**ANN4 (Annexin D4), Arabidopsis thaliana**

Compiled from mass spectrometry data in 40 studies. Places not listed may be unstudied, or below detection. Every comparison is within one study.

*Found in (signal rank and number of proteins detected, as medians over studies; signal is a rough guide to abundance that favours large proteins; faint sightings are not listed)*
root — no. 420 of 5700 (6 studies, 99 to 1300)
leaf epidermis (Arabidopsis thaliana with Fusarium graminearum) — no. 720 of 3600 (1 study)
leaf epidermis — no. 780 of 3700 (1 study)
shoot — no. 1400 of 4400 (5 studies, 250 to 2100)
rosette — no. 1400 of 4600 (2 studies, 1300 to 1600)
leaf — no. 1300 of 3100 (5 studies, 960 to 2300)
seedling — no. 1400 of 4000 (17 studies, middle half 880 to 2100)
whole plant — no. 2100 of 4500 (4 studies, 1400 to 2700)

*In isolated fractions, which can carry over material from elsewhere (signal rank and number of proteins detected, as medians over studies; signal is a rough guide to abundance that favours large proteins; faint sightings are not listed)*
leaf, Golgi apparatus — no. 99 of 730 (1 study)

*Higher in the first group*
chromatin-enriched fraction of 5-day-old etiolated Arabidopsis thaliana Col-0 seedling shoots; jasmonic acid vs control medium: 13-fold (n=2)
chromatin-enriched fraction of 5-day-old etiolated Arabidopsis thaliana Col-0 seedling shoots; low phosphate with jasmonic acid vs control medium: 15-fold (n=3)
chromatin-enriched fraction of 5-day-old etiolated Arabidopsis thaliana al6 mutant seedling shoots; jasmonic acid vs control medium: 11-fold (n=3)
leaves of 5-week-old Arabidopsis thaliana Col-0 plants; 8 h high light vs normal light: 1.7-fold (n=4)
6-day-old Arabidopsis thaliana gun1-102 mutant seedlings; lincomycin vs untreated, in gun1-102 mutant: 1.6-fold (n=3)

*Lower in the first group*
leaves of 28-day-old Arabidopsis thaliana plants; pNHP1 line vs wild type: quantified only in Wild type (n=3)
leaves of 28-day-old Arabidopsis thaliana plants; pNHP2 line vs wild type: quantified only in Wild type (n=3)
roots of 14-day-old Arabidopsis thaliana seedlings grown on MS Gelzan plates; proUBQ10::sfGFP-MfnG (OMY-producing) vs wild type: 1.9-fold (n=3)
Arabidopsis thaliana Col-0 plants; carbon starvation vs control with carbon: 1.6-fold (n=4)
Arabidopsis thaliana plants; carbon starvation vs control with carbon, in atg8 nine-gene mutant: 2.6-fold (n=4)

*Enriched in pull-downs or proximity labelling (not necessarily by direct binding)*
roots of 3-week-old Arabidopsis thaliana seedlings; 5PCP-InsP5 bead pull-down vs control beads: 56-fold (n=2)
anti-GFP pull-downs from 5-day-old Arabidopsis thaliana seedlings; TML-GFP pull-down vs Col-0 control pull-down: 2.3-fold (n=3)
streptavidin pull-downs from 7-day-old Arabidopsis thaliana seedlings expressing TurboID-Venus-ROP6 vs streptavidin pull-downs from 7-day-old Arabidopsis thaliana seedlings expressing TurboID-YFP; TurboID-ROP6 pull-down vs TurboID-YFP alone, both mock-treated: 11-fold (n=3)
streptavidin pull-downs from 7-day-old Arabidopsis thaliana seedlings expressing TurboID-Venus-ROP6 vs streptavidin pull-downs from 7-day-old Arabidopsis thaliana seedlings expressing TurboID-YFP; TurboID-ROP6 pull-down vs TurboID-YFP alone, both IAA-treated: 9.1-fold (n=3)
shoots of 3-week-old Arabidopsis thaliana seedlings; 5PCP-InsP5 bead pull-down vs control beads: 17-fold (n=2)